Title: Traf6, TNF receptor-associated factor 6, Mus musculus

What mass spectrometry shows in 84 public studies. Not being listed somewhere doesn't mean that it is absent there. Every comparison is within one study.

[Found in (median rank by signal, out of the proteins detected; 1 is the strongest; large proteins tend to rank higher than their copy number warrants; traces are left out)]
spinal cord macrophages	no. 2600 of 8400 (1 study)
Th2 cells	no. 2500 of 7200 (2 studies, 2000 to 2900)
lymph node T cells	no. 2500 of 7000 (1 study)
immortalized bone marrow-derived macrophages	no. 2100 of 5100 (1 study)
Hepa 1-6 cells	no. 2800 of 7800 (1 study)
activated splenocytes	no. 2300 of 5000 (1 study)
neocortex	no. 2300 of 5100 (1 study)
spinal cord neural stem cells	no. 2700 of 5400 (1 study)
CD4+ T cells	no. 3000 of 6100 (3 studies, 2400 to 4700)
lung fibroblasts	no. 3300 of 7100 (1 study)
induced regulatory T cells	no. 2500 of 3800 (1 study)
bone marrow-derived macrophages	no. 3700 of 8000 (2 studies, 3400 to 4000)
thymus	no. 3700 of 7800 (3 studies, 1900 to 4400)
bone marrow inflammatory monocytes	no. 3500 of 6700 (1 study)
microglia	no. 3800 of 7400 (1 study)
naive CD4+ T cells	no. 3100 of 4500 (1 study)
CD8+ T cells	no. 3800 of 6800 (9 studies, middle half 3700 to 4100)
B cells	no. 4100 of 7500 (1 study)
cytotoxic T cells	no. 3900 of 6700 (4 studies, 3400 to 4300)
T cells	no. 4000 of 6800 (2 studies, 3400 to 4500)
γδT17 cells	no. 3800 of 6100 (1 study)
glomeruli	no. 4900 of 9700 (1 study)
posterior presomitic mesoderm	no. 4400 of 7800 (1 study)
anterior presomitic mesoderm	no. 4500 of 7800 (1 study)
blood progenitor cells	no. 4600 of 8300 (1 study)
C2C12 cells	no. 4300 of 7200 (1 study)
somites	no. 4500 of 7800 (1 study)
MIN6 cells	no. 4700 of 8300 (1 study)
Ba/F3 cells	no. 3900 of 5700 (1 study)
colon	no. 5100 of 9400 (2 studies, 3500 to 6700)
mini-oocytes	no. 4100 of 6000 (1 study)
activated B cells	no. 4700 of 7800 (2 studies, 4400 to 5000)
paw skin	no. 4400 of 6900 (2 studies, 4400 to 4500)
hematopoietic progenitor cells	no. 4300 of 6600 (1 study)
neuroblastoma tumor	no. 4900 of 8200 (2 studies, 4400 to 5500)
colon epithelial cells	no. 4800 of 7700 (1 study)
podocytes	no. 4700 of 7400 (1 study)
BV-2 cells	no. 4900 of 8100 (1 study)
hippocampus	no. 4800 of 7800 (2 studies, 3800 to 5800)
B16-F10 cells	no. 4700 of 7400 (1 study)
embryo head	no. 4800 of 7400 (1 study)
testis	no. 5400 of 8900 (2 studies, 4900 to 5800)
kidney	no. 5200 of 8300 (2 studies, 3800 to 6700)
liver	no. 5000 of 7200 (7 studies, 3000 to 6800)
hippocampal neurons	no. 5400 of 8000 (1 study)
spinal cord stem cell cultures	no. 5300 of 7700 (1 study)
pancreas	no. 5500 of 7900 (1 study)
primary neurons	no. 5900 of 9200 (1 study)
embryonic fibroblasts	no. 6100 of 8800 (1 study)
brain	no. 7300 of 11000 (1 study)

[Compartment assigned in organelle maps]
cytoplasm	liver

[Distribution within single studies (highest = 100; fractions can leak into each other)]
fractions of neural stem cells: cytosol 100, whole 61, nucleus 25

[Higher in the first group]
primary B cells from mouse lymph nodes | activated vs naive | quantified only in Activated control (n=3)
CD19+ B cells sorted from lymph nodes of adult C57BL/6 mice | LPS and IL-4 (24 h) vs naive | 3.7x (n=3)
B cells purified from lymph nodes of adult C57BL/6 mice | anti-CD40 + IL-4 (40 h) vs naive | 6.3x (n=3)
B cells purified from lymph nodes of adult C57BL/6 mice | anti-IgM (40 h) vs naive | 3x (n=3)
B cells purified from lymph nodes of adult C57BL/6 mice | anti-IgM + anti-CD40 (40 h) vs naive | 3.8x (n=3)
B cells purified from lymph nodes of adult C57BL/6 mice | anti-IgM + anti-CD40 + IL-4 (40 h) vs naive | 6.7x (n=3)
B cells purified from lymph nodes of adult C57BL/6 mice | anti-IgM + IL-4 (40 h) vs naive | 6.2x (n=3)
CD8+ T cells from wild-type mice | CD3/CD28 stimulation for 48 h vs not stimulated, Foxk1 knockout | 1.6x (n=4)
mouse kidney medullary (KM) cells | ethanol vs untreated, in wild-type cells | quantified only in WT EtOH (n=3)

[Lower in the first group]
sorted CD45-intermediate B220-intermediate IgM-negative pro- and pre-B cell precursors from bone marrow of mice | leukemia with homozygous mutant IL7R vs control pro/pre-B cells | 1.5x (n=3)
CD8 T cells sorted from lymph nodes of P14 TCR-transgenic mice after in vitro peptide stimulation | PD184352 (2 uM) vs no inhibitor, both GP33-stimulated for 24 h | 1.8x (n=3)
EpCAM+ colonic epithelial cells sorted from distal colon of C57BL/6 mice | wild-type C. rodentium-attached cells (6 dpi) vs uninfected | 2x (n=3)
EpCAM+ colonic epithelial cells sorted from distal colon of C57BL/6 mice | CRM12 C. rodentium-attached cells (6 dpi) vs uninfected | 1.7x (n=3)
EpCAM+ colonic epithelial cells sorted from distal colon of C57BL/6 mice | C. rodentium-attached vs non-attached cells, wild-type infection at 6 dpi | 1.7x (n=3)
EpCAM+ colonic epithelial cells sorted from distal colon of C57BL/6 mice | C. rodentium-attached vs non-attached cells, CRM12 infection at 6 dpi | 1.3x (n=3)
mouse embryonic fibroblasts and early iPSC colonies during reprogramming with Yamanaka factors | CYLD-deficient vs wild-type, day 4 of reprogramming | 1.7x (n=3)
inguinal white adipose tissue of adult male C57BL/6J mice | high-fat diet-induced obesity vs chow-fed control | quantified only in chow control (n=5)
oocytes isolated from mouse ovaries | postnatal day 10 vs day 5 | 3.1x (n=6)

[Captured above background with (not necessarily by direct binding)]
IL-17 receptor complex pull-downs from mouse ST2 cells | IL-17 stimulation (15 min) vs post-lysis control | quantified only in IL-17 stimulated (n=5)
IL-17 receptor complex pull-downs from mouse ST2 cells | IL-17 stimulation (15 min) vs post-lysis control, TBK1/IKKε double knockout cells | quantified only in DKO stimulated (n=2)
SF-IL-17A tandem affinity pull-downs from mouse ST2 stromal cells | SF-IL-17A stimulation of cells (15 min) vs SF-IL-17A added after lysis | quantified only in IL-17A stimulated (n=13)

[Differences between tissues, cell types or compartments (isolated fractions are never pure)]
mouse neural stem cells | nucleus vs cytosol | 4x lower (n=4)

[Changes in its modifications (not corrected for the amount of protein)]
S291 phosphorylation (P70196): ULK1/ULK2 double knockout mouse embryonic fibroblasts | HBSS starvation (1 h) vs fed DMEM, in ULK1-re-expressing cells | 1.8x higher (n=5)